Title: Lonrf1 – LON peptidase N-terminal domain and RING finger protein 1, Mus musculus

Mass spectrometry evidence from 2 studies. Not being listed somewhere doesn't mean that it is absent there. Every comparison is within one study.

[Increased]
• LPS vs untreated, in ROSA control knockout cells — RAW264.7-Dox-Cas9 mouse macrophage cells with Cas9 induced by doxycycline — 6.2× (n=3)

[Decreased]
• Psmb7 knockout vs ROSA control knockout, untreated — RAW264.7-Dox-Cas9 mouse macrophage cells with Cas9 induced by doxycycline — 1.5× (n=3)
• Psmb7 knockout vs ROSA control knockout, both stimulated with LPS — RAW264.7-Dox-Cas9 mouse macrophage cells with Cas9 induced by doxycycline — 2.1× (n=3)

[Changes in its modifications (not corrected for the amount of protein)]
• S381 phosphorylation (D3YY23): pilocarpine-induced status epilepticus vs mock treatment, both 4 h after, diazepam given to both — hippocampus of adult male C57BL/6N mice — 1.4× higher (n=4)